Title: LDBPK_351490 – Arginase, Leishmania donovani

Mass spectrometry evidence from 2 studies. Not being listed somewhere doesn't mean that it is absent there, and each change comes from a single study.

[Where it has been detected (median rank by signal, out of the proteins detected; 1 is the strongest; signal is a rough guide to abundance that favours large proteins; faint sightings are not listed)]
  axenic amastigotes — no. 340 of 2500 (1 study)
  cultured cells — no. 560 of 5800 (2 studies, 550 to 570)

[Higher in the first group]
  48 h putrescine starvation vs putrescine-supplemented 0 h, in Leishmania donovani ornithine decarboxylase deletion (del-odc) promastigotes: 1.4-fold (n=3)
  48 h spermidine starvation vs spermidine-supplemented 0 h, in Leishmania donovani spermidine synthase deletion (del-spdsyn) promastigotes: 1.5-fold (n=3)